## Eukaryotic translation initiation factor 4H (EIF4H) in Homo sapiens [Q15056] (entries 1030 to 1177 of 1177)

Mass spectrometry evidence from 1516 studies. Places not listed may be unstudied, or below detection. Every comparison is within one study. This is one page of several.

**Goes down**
- day 40 neurons vs undifferentiated iPSCs [human iPSC-derived NGN2-induced glial-free excitatory neurons (igNeurons) differentiated from iPSCs]: 2.1× (n=3)
- day 7 of neuronal induction vs undifferentiated iPSCs [human iPSC-derived cells carrying doxycycline-inducible NGN2, cultured feeder-free]: 1.8× (n=3)
- day 14 of neuronal induction vs undifferentiated iPSCs [human iPSC-derived cells carrying doxycycline-inducible NGN2, cultured feeder-free]: 2.4× (n=3)
- iPSC 201B7 vs parental dermal fibroblasts [human induced pluripotent stem cells 201B7 vs human dermal fibroblasts HDF1388 in culture]: 26× (n=3)
- aneurysm tissue without thrombus vs control aorta [infrarenal abdominal aorta tissue from human adults]: 1.9× (n=5)
- day 7 of neuronal differentiation vs undifferentiated iPSCs [human KOLF2.1J iPSCs differentiated into neurons in culture]: 1.9× (n=5)
- day 10 of neuronal differentiation vs undifferentiated iPSCs [human KOLF2.1J iPSCs differentiated into neurons in culture]: 1.8× (n=5)
- day 14 of neuronal differentiation vs undifferentiated iPSCs [human KOLF2.1J iPSCs differentiated into neurons in culture]: 2× (n=5)
- day 21 of neuronal differentiation vs undifferentiated iPSCs [human KOLF2.1J iPSCs differentiated into neurons in culture]: 2.2× (n=5)
- day 28 of neuronal differentiation vs undifferentiated iPSCs [human KOLF2.1J iPSCs differentiated into neurons in culture]: 1.6× (n=5)
- day 5 vs day 0 of doxycycline-induced NGN3 differentiation [human NGN3-inducible iPSC-derived neurons (NGN3m line) differentiated in culture]: 2.9× (n=3)
- day 5 vs day 3 of doxycycline-induced NGN3 differentiation [human NGN3-inducible iPSC-derived neurons (NGN3m line) differentiated in culture]: 2.5× (n=3)
- day 7 of differentiation vs day 0 iPSCs [human Ff-I01 iPSCs differentiated into hepatocyte-like cells in 2D culture]: 2.1× (n=3)
- day 9 of differentiation vs day 0 iPSCs [human Ff-I01 iPSCs differentiated into hepatocyte-like cells in 2D culture]: 1.6× (n=3)
- day 11 of differentiation vs day 0 iPSCs [human Ff-I01 iPSCs differentiated into hepatocyte-like cells in 2D culture]: 1.8× (n=3)
- day 13 of differentiation vs day 0 iPSCs [human Ff-I01 iPSCs differentiated into hepatocyte-like cells in 2D culture]: 2.1× (n=3); this study has 2 more such comparisons
- imatinib-resistant ImR vs parental K562, both drug-free [human K562 chronic myeloid leukemia cells and their imatinib-resistant derivative ImR]: 1.5× (n=4)
- 100 nM CG-428 (2 h) vs DMSO [human KM-12 colorectal cancer cells]: 1.9× (n=3)
- differentiation day 2 (48 h) vs proliferating myoblasts (day -1) [immortalized human KM155C25 skeletal muscle satellite cells]: 1.4× (n=3)
- differentiation day 3 (72 h) vs proliferating myoblasts (day -1) [immortalized human KM155C25 skeletal muscle satellite cells]: 2.2× (n=3)
- differentiation day 4 (96 h) vs proliferating myoblasts (day -1) [immortalized human KM155C25 skeletal muscle satellite cells]: 2.7× (n=3)
- fibrotic honeycomb airways vs non-fibrotic control airways [airway cells laser-microdissected from human lung tissue sections]: 1.8× (n=6)
- co-culture with neural progenitor cells vs spheroids alone [human MCF-7 breast cancer cells FACS-sorted from 3D spheroids]: 2.1× (n=4)
- long-term estrogen-deprived (LTED) cells in their own estrogen-free medium vs parental cells in normal medium [human MCF7 breast cancer cells]: 1.6× (n=3)
- long-term estrogen deprivation vs parental regular medium [human MCF7 breast cancer cells]: 1.6× (n=3)
- 0.5 µM decitabine vs untreated [human MOLM-13 acute myeloid leukemia cells]: 2.7× (n=4)
- 100 nM crenolanib vs DMSO control [human MOLM-14 acute myeloid leukemia cells]: 2.2× (n=3)
- crenolanib plus HPI-1 combination vs DMSO control [human MOLM-14 acute myeloid leukemia cells]: 1.4× (n=3)
- 100 nM crenolanib vs DMSO control [extracellular vesicles secreted by human MOLM-14 acute myeloid leukemia cells]: 1.8× (n=3)
- 10 nM crenolanib plus 50 nM HPI-1 vs DMSO control [extracellular vesicles secreted by human MOLM-14 acute myeloid leukemia cells]: 1.5× (n=3)
- ALKAL2 with lorlatinib vs ALKAL2 alone, 24 h [human NB1 neuroblastoma cells]: 1.3× (n=2)
- doxycycline-induced CDS2 knockout vs DMSO vehicle [human OMM2.5 uveal melanoma cells expressing Cas9 with a doxycycline-inducible CDS2 sgRNA]: 2.4× (n=3)
- vvDD-IL15 vaccinia virus infection vs mock [human PANC-1 pancreatic carcinoma cells]: 1.3× (n=4)
- vvDD-IL2 vaccinia virus infection vs mock [human PANC-1 pancreatic carcinoma cells]: 1.3× (n=4)
- PRLX-93936 (500 nM, 10 h) vs DMSO [human PANC-1 pancreatic cancer cells]: 1.5× (n=3)
- 5 uM brequinar (24 h) vs DMSO [human PaTu-8902 pancreatic cancer cells]: 1.6× (n=3)
- 500 nM brequinar (7 days) vs DMSO [human PaTu-8902 pancreatic cancer cells]: 2.2× (n=3)
- 5 uM brequinar (7 days) vs DMSO [human PaTu-8902 pancreatic cancer cells]: 1.8× (n=3)
- day 3 vs day 0 of neuronal induction, 2D culture [human ReNcell neural stem cells differentiated into neurons]: 1.4× (n=2)
- day 8 vs day 0 of neuronal induction, 2D culture [human ReNcell neural stem cells differentiated into neurons]: 1.5× (n=2)
- day 18 vs day 0 of neuronal induction, 2D culture [human ReNcell neural stem cells differentiated into neurons]: 1.6× (n=2)
- day 3 vs day 0 of neuronal induction, 3D culture [human ReNcell neural stem cells differentiated into neurons]: 1.6× (n=2); this study has 2 more such comparisons
- retinoic acid in 10% FBS for 6 days vs undifferentiated [human SH-SY5Y neuroblastoma cells]: 1.6× (n=3)
- retinoic acid then retinoic acid plus TPA in 10% FBS for 6 days vs undifferentiated [human SH-SY5Y neuroblastoma cells]: 1.5× (n=3)
- retinoic acid in 3% FBS for 6 days vs undifferentiated [human SH-SY5Y neuroblastoma cells]: 1.5× (n=3)
- 2 days after wounding vs 1 day after wounding [full-thickness skin biopsies from leg wounds of healthy older adults]: 1.7× (n=14)
- 7 days after wounding vs 1 day after wounding [full-thickness skin biopsies from leg wounds of healthy older adults]: 1.4× (n=14)
- FB23-2 (8 µM, 24 h) vs DMSO [patient-derived SU-DIPGXIII diffuse midline glioma cells]: 1.6× (n=3)
- SW620 vs SW480 cells [human SW620 colorectal adenocarcinoma cells vs human SW480 colorectal adenocarcinoma cells]: 1.4× (n=3)
- Semliki Forest virus infection vs mock [human THP-1 cells]: 4.2× (n=4)
- TNF plus cycloheximide (4 h) vs before treatment [culture supernatant of human THP-1 cells]: 2× (n=4)
- TNF plus cycloheximide (24 h) vs before treatment [culture supernatant of human THP-1 cells]: 2.1× (n=4)
- PMA-differentiated M0 macrophages vs undifferentiated THP-1 monocytes [PMA-differentiated human THP-1 macrophages vs human THP-1 cells]: 2.4× (n=3)
- DON vs untreated [human U1 promonocytic cells latently infected with HIV-1]: 2× (n=3)
- DON plus prostratin vs untreated [human U1 promonocytic cells latently infected with HIV-1]: 2.3× (n=3)
- temozolomide for 10 days vs untreated [human U251 glioblastoma cells under continuous temozolomide treatment]: 1.9× (n=5)
- DON vs untreated [human U937 promonocytic cells]: 1.9× (n=3)
- DON plus prostratin vs untreated [human U937 promonocytic cells]: 2.1× (n=3)

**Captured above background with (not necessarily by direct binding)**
- HA-SARS-CoV-2 ORF3 pull-down vs control pull-down [anti-HA pull-downs from human A549 cells expressing HA-tagged viral proteins]: 6× (n=4)
- 6psHA pull-down vs biotin alone [pull-downs with NeutrAvidin beads from lysates of human bone marrow stromal cells]: 12× (n=5)
- 50 µM EdU vs no EdU [EdU-labelled chromatin pull-downs from human cultured cells]: quantified only in 50 µM EdU (n=3)
- BirA-ADAR1 p110 vs BirA-GFP, untreated [BioID proximity-labeling pull-downs from human Flp-In T-REx 293 cells]: quantified only in p110 untreated (n=3)
- BirA-ADAR1 p110 EAA mutant vs BirA-GFP, untreated [BioID proximity-labeling pull-downs from human Flp-In T-REx 293 cells]: quantified only in p110 EAA untreated (n=3)
- BirA-ADAR1 p110 EAA mutant vs BirA-GFP, both interferon alpha 2a treated [BioID proximity-labeling pull-downs from human Flp-In T-REx 293 cells]: quantified only in p110 EAA IFN (n=3)
- BirA-ADAR1 p150 vs BirA-GFP, untreated [BioID proximity-labeling pull-downs from human Flp-In T-REx 293 cells]: quantified only in p150 untreated (n=3)
- BirA-ADAR1 p150 vs BirA-GFP, both interferon alpha 2a treated [BioID proximity-labeling pull-downs from human Flp-In T-REx 293 cells]: quantified only in p150 IFN (n=3)
- RBM42-APEX2 pull-down vs parental control without APEX2, untreated [streptavidin pull-downs of biotinylated nuclear proteins from human HCT116 cells]: quantified only in RBM42-APEX2 untreated (n=3)
- RBM42-APEX2 pull-down vs parental control without APEX2, both etoposide-treated [streptavidin pull-downs of biotinylated nuclear proteins from human HCT116 cells]: quantified only in RBM42-APEX2 etoposide (n=3)
- RNase H digestion of full-length 45S rRNA vs no RNase H [UV-crosslinked human HCT116 cells, RNA-crosslinked proteins released by targeted RNase H digestion]: 2.7× (n=4)
- One-STrEP-LGP2 pull-down vs One-STrEP-Cherry pull-down [Strep-tag pull-downs from human HEK293 cells]: quantified only in LGP2 bait (n=3)
- UV crosslinked vs non-crosslinked [poly(A) RNA-bound proteins from mitochondria isolated from 4-thiouridine-labelled human HEK293e cells]: quantified only in crosslinked (n=6)
- alkyne probe ABP816 pull-down vs DMSO [streptavidin pull-downs of probe-labelled HEK293 cell lysate]: quantified only in Probe ABP816 (n=3)
- alkyne probe ABP865 pull-down vs DMSO [streptavidin pull-downs of probe-labelled HEK293 cell lysate]: quantified only in Probe ABP865 (n=3)
- APEX2-SEC13 vs APEX2 alone, in TECPR2 mutant cells [human 293T cells expressing APEX2 alone or APEX2-tagged ER exit site components]: quantified only in MUT SEC13 (n=4)
- APEX2-SEC24A vs APEX2 alone, in TECPR2 mutant cells [human 293T cells expressing APEX2 alone or APEX2-tagged ER exit site components]: quantified only in MUT SEC24A (n=4)
- APEX2-HspB2 with equimolar HspB3 vs APEX2-NLS control [streptavidin pull-downs of biotinylated proteins from human HEK293T cells]: 3.1× (n=2)
- alk-16 labelling vs DMSO, both hydroxylamine eluted [click chemistry streptavidin pull-downs (hydroxylamine eluted) from human HEK293T cells]: 4× (n=3)
- Flag-p62 pull-down vs empty vector pull-down [anti-Flag pull-downs from human HEK293T cells]: 11× (n=3)
- UV crosslinked vs no UV, both after 100 uM arsenite for 1 h [eRIC RNA-binding protein captures from nuclear fractions of human HuH7 cells]: 2.9× (n=3)
- MYB ChIP vs IgG ChIP, both DMSO-treated [ChIP pull-downs of crosslinked chromatin from human Jurkat cells]: 2.1× (n=4)
- 1 µM XO44 probe vs no probe (DMSO only) [XO44 probe pull-downs from human MV4-11 cells]: 2.8× (n=2)
- anti-BCOR pull-down vs rabbit IgG, DMSO-treated cells [RIME pull-downs from human OCI-Ly7 lymphoma cells]: 3.9× (n=4)
- poly(I:C) vs poly(C) [nucleic acid affinity pull-downs from lysates of human THP-1 cells]: 43× (n=4)
- G3BP1-APEX vs NES-APEX pull-down, both with QUMA-1 and arsenate stress [streptavidin pull-downs of APEX-biotinylated proteins from tetracycline-induced human U2OS cells under sodium arsenate stress]: 2.8× (n=4)
- FRS2-APEX2 pull-down vs FRS2-mNeonGreen no-APEX control, in serum-free medium [streptavidin pull-downs of biotin-phenol-labeled proteins from human UW228 medulloblastoma cells expressing FRS2 fusions]: 2.1× (n=3)

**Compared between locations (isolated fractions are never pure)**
- anion exchange late peak vs protein extract [guanidine-HCl extracts of thoracic aortic aneurysm tissue from patients]: quantified only in Protein extract (n=3)
- anion exchange early peak vs protein extract [guanidine-HCl extracts of thoracic aortic aneurysm tissue from patients]: quantified only in Protein extract (n=3)
- heparin cation exchange peak vs protein extract [guanidine-HCl extracts of thoracic aortic aneurysm tissue from patients]: 3.6× higher (n=4)
- immune-enriched vs tumor-enriched cellular neighborhood [archival FFPE triple-negative breast cancer tissue, laser-microdissected cellular neighborhoods]: 1.6× lower (n=4)
- nucleus vs cytosol, resting cells [Homo sapiens CD4+ T cells]: 3.4× lower (n=3)
- membrane/organelle fraction vs cytosol, resting cells [Homo sapiens CD4+ T cells]: 2.6× lower (n=3)
- isolated cerebral vessels vs bulk cortical tissue [cortical brain tissue of healthy adult humans]: 7.8× lower (n=4)
- nucleus vs cytoplasm in mock-infected cells [Homo sapiens cultured cells]: 2.2× lower (n=4)
- fibroblasts vs embryonic stem cells [Homo sapiens]: 2.1× lower (n=3)
- nuclear vs cytoplasmic fraction, mock-infected [Homo sapiens foreskin fibroblasts]: 9.3× lower (n=3)
- nuclear fraction vs cytoplasmic fraction [Homo sapiens HEK293F cells]: 3.8× lower (n=4)
- microsomes vs cell lysate [human HEK293T cells expressing cleavable epitope-tagged REEP5]: 1.6× lower (n=3)
- microsomes vs cell lysate [human HEK293T cells expressing cleavable epitope-tagged SEC61b]: 1.7× lower (n=3)
- HepG2 cells vs PH5CH hepatocytes [Homo sapiens]: 2.3× lower (n=3)
- Huh-7 Lunet hepatoma cells vs HEK293 cells [Homo sapiens]: 1.5× lower (n=4)
- HUVECs vs iPSCs [Homo sapiens]: 4.4× higher (n=3)
- KURAMOCHI vs NIHOVCAR3 cells [Homo sapiens]: 2× higher (n=6)
- liver sinusoidal endothelial cells vs hepatocytes [Homo sapiens]: 2.1× higher (n=3)
- MoVes vs small EVs [extracellular vesicles from human MDA-MB-231 breast cancer cells]: 2.2× lower (n=3)
- monocytes vs CD8+ T cells [Homo sapiens]: 1.5× higher (n=4)
- SCC-25 cells vs HSC-6 cells [Homo sapiens]: 2.1× higher (n=3)
- skull vs vertebra [Homo sapiens]: 2× lower (n=15)
- small extracellular vesicles vs cell lysate [human SW480 colorectal cancer cells]: 2.4× lower (n=3)
- large extracellular vesicles vs cell lysate [human SW480 colorectal cancer cells]: 2.4× lower (n=3)
- small membrane-bound remnants vs cell lysate [human SW480 colorectal cancer cells]: quantified only in SW480 lysate (n=3)
- small extracellular vesicles vs cell lysate [human SW620 colorectal cancer cells]: 2.4× lower (n=3)
- large extracellular vesicles vs cell lysate [human SW620 colorectal cancer cells]: 2.2× lower (n=3)
- small membrane-bound remnants vs cell lysate [human SW620 colorectal cancer cells]: 2.5× lower (n=3)
- extracellular vesicles vs whole cell lysate [Homo sapiens trophectoderm stem cells]: 4.3× lower (n=6)

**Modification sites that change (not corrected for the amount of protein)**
- S13 phosphorylation (Q15056): 10% serum (10 min) vs untreated [human DLD-1 cells]: 12× lower (n=4)
- S14 phosphorylation (Q15056): 10% serum (10 min) vs untreated [human DLD-1 cells]: 12× lower (n=4)
- S14 phosphorylation (Q15056): okadaic acid vs untreated [human retinal pigment epithelial cells]: 6× higher (n=3)
- S14 phosphorylation (Q15056): LB-100 (4 µM, 12 h) vs untreated [human SW-480 colorectal adenocarcinoma cells]: 2.3× higher (n=4)
- S144 phosphorylation (Q15056): 30 min anti-IgM stimulation vs unstimulated, both with DMSO solvent [human BL-2 Burkitt lymphoma cells]: 1.4× higher (n=2)
- S150 phosphorylation (Q15056): 10% serum (10 min) vs untreated [human BT-474 cells]: 4.7× lower (n=4)
- S150 phosphorylation (Q15056): 10% serum (10 min) vs untreated [human DLD-1 cells]: 1.9× lower (n=4)
- S150 phosphorylation (Q15056): USP7 inhibitor (4 h) vs untreated [human retinal pigment epithelial cells]: 1.9× higher (n=2)
- S150 phosphorylation (Q15056): okadaic acid vs untreated [human retinal pigment epithelial cells]: 3.5× higher (n=3)
- S182 phosphorylation (Q15056): 30 min anti-IgM stimulation vs unstimulated, both with DMSO solvent [human BL-2 Burkitt lymphoma cells]: 1.4× higher (n=2)
- S193 phosphorylation (Q15056): 30 min anti-IgM stimulation vs unstimulated, both with DMSO solvent [human BL-2 Burkitt lymphoma cells]: 1.5× higher (n=2)
- S193 phosphorylation (Q15056): 10% serum (10 min) vs untreated [human BT-474 cells]: 2.5× lower (n=4)
- S193 phosphorylation (Q15056): 10% serum (10 min) vs untreated [human ML-1 cells]: 1.9× lower (n=4)
- S21 phosphorylation (Q15056): 30 min anti-IgM stimulation vs unstimulated, both with DMSO solvent [human BL-2 Burkitt lymphoma cells]: 1.9× higher (n=2)
- S21 phosphorylation (Q15056): 10% serum (10 min) vs untreated [human cardiac myocytes (HCM) in culture]: 1.8× lower (n=4)
- S21 phosphorylation (Q15056): activation for 15 min vs unstimulated [human Jurkat T cells]: 1.9× higher (n=3)
- S21 phosphorylation (Q15056): activation for 6 h vs unstimulated [human Jurkat T cells]: 2.3× higher (n=3)
- S21 phosphorylation (Q15056): lapatinib (24 h) vs DMSO [human OE19 oesophageal adenocarcinoma cells]: 2.2× lower (n=3)
- S21 phosphorylation (Q15056): USP7 inhibitor (2 h) vs untreated [human retinal pigment epithelial cells]: 1.5× higher (n=3)
- S21 phosphorylation (Q15056): USP7 inhibitor (4 h) vs untreated [human retinal pigment epithelial cells]: 1.5× higher (n=2)
- S21 phosphorylation (Q15056): okadaic acid vs untreated [human retinal pigment epithelial cells]: 1.8× higher (n=3)
- S21 phosphorylation (Q15056): DYRK1A(WT)-SFB overexpression vs parental [human RPE-1 retinal pigment epithelial cells]: 1.6× lower (n=4)
- S21 phosphorylation (Q15056): kinase-dead DYRK1A(K188R)-SFB vs wild-type DYRK1A-SFB overexpression [human RPE-1 retinal pigment epithelial cells]: 1.5× higher (n=4)
- S21 phosphorylation (Q15056): 4 days vs 0 min of differentiation [human pluripotent stem cells differentiating into cerebral organoids]: 1.4× lower (n=4)
- S21 phosphorylation (Q15056): LB-100 (4 µM, 12 h) vs untreated [human SW-480 colorectal adenocarcinoma cells]: 2.5× higher (n=4)
- S24 phosphorylation (Q15056): 30 min anti-IgM stimulation vs unstimulated, both with DMSO solvent [human BL-2 Burkitt lymphoma cells]: 1.9× higher (n=2)
- S24 phosphorylation (Q15056): 8 days vs 0 min of differentiation [human pluripotent stem cells differentiating into cerebral organoids]: 1.7× lower (n=4)
- S24 phosphorylation (Q15056): LB-100 (4 µM, 12 h) vs untreated [human SW-480 colorectal adenocarcinoma cells]: 6.2× higher (n=4)
- T217 phosphorylation (Q15056): 10% serum (10 min) vs untreated [human HaCaT cells]: 27× higher (n=4)
- T220 phosphorylation (Q15056): 10% serum (10 min) vs untreated [human DLD-1 cells]: 3.9× higher (n=4)
- Y101 phosphotyrosine (Q15056): BTK L528W vs wild-type BTK, both DMSO-treated [human TMD8 lymphoma cells expressing BTK]: 1.6× lower (n=2)
- Y101 phosphotyrosine (Q15056): pirtobrutinib vs DMSO in wild-type BTK cells [human TMD8 lymphoma cells expressing BTK]: 2.7× lower (n=2)
- Y101 phosphotyrosine (Q15056): pirtobrutinib vs DMSO in BTK L528W cells [human TMD8 lymphoma cells expressing BTK]: 2.3× lower (n=3)
- Y86 phosphotyrosine (Q15056): ETC-159 (56 h) vs vehicle [orthotopic xenograft tumours of human HPAF-II pancreatic cancer cells in NSG mice]: 6.1× higher (n=5)